# Neurospora crassa NCU00979 (60S acidic ribosomal protein P2)

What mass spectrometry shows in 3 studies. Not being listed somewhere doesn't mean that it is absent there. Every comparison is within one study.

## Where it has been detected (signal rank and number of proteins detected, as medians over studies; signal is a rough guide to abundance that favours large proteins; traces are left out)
* cultured cells; no. 150 of 3200 (2 studies, 120 to 180)
* mycelium; no. 980 of 3600 (1 study)
* conidia; no. 1000 of 3600 (1 study)